# Abcd3 (ATP-binding cassette sub-family D member 3) in Drosophila melanogaster

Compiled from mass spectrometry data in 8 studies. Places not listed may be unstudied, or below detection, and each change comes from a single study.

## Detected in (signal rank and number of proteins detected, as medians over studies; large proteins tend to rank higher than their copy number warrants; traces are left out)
- whole body  rank 410 of 4300 (2 studies, 76 to 740)
- head  rank 1400 of 5800 (2 studies, 1300 to 1600)
- prepupa  rank 1600 of 6900 (1 study)
- larva  rank 1500 of 5100 (2 studies, 1100 to 1800)
- S2R+ cells  rank 1800 of 4200 (1 study)

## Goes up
- fat body of third instar Drosophila melanogaster larvae; POLγ exonuclease-deficient mtDNA mutator vs tamas wild-type control: 2.5-fold (n=4)

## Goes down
- dissected guts of adult female Drosophila melanogaster; P. entomophila infection (16 h) vs uninfected: 1.7-fold (n=5)

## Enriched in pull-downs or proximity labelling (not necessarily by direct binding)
- NeutrAvidin pull-downs of biotinylated proteins from fat body of Drosophila melanogaster larvae 6 h after wing imaginal disc ablation; Golgi Mgat2-TurboID vs lacZ without TurboID: 2.2-fold (n=3)